== Arabidopsis thaliana SIP1-1, Aquaporin SIP1-1 ==

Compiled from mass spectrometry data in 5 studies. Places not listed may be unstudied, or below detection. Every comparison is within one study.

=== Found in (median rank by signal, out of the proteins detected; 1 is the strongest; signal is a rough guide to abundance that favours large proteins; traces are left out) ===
seed: #2800 of 7800 (1 study)
seedling: #2500 of 5100 (2 studies, 1700 to 3400)
root: #3900 of 7800 (2 studies, 3100 to 4800)

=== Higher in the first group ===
leaves of 28-day-old Arabidopsis thaliana plants; pNHP1 line vs wild type: 1.6× (n=3)
leaves of 28-day-old Arabidopsis thaliana plants; pNHP2 line vs wild type: 1.6× (n=3)